TKT (Transketolase) in Canis lupus [A0A5F4BUZ8]

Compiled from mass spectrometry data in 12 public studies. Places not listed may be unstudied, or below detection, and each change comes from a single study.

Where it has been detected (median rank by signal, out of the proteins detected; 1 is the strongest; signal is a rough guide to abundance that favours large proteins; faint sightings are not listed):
• mammary tumor: #32 of 2000 (1 study)
• MDCK cells (Canis lupus familiaris with Influenza A virus): #42 of 1300 (1 study)
• endothelial colony-forming cells: #100 of 7200 (1 study)
• SI-6 cells (Canis lupus familiaris with Influenza A virus): #45 of 1300 (1 study)
• mammary gland stroma: #97 of 160 (1 study)
• cerebrospinal fluid: #620 of 1000 (1 study)

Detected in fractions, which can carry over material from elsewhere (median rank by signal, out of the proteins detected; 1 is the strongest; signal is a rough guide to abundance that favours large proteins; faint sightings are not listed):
• cecum, mucus: #120 of 2700 (1 study)
• ileum, mucus: #160 of 3100 (1 study)
• distal colon, mucus: #170 of 3600 (1 study)
• adipose-derived mesenchymal stem cells, culture medium: #69 of 580 (2 studies, 63 to 75)
• duodenum, mucus: #160 of 3300 (1 study)
• proximal colon, mucus: #170 of 3200 (1 study)
• jejunum, mucus: #190 of 3500 (1 study)
• MDCK cells, extracellular vesicles: #110 of 680 (2 studies, 74 to 150)
• dog uterine stromal cells, extracellular vesicles: #270 of 2200 (1 study)

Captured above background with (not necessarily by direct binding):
• anti-GFP pull-downs from MDCK-C7 cells expressing tagged human claudins or GFP; claudin 10b pull-down vs GFP alone: quantified only in Claudin 10b (n=4)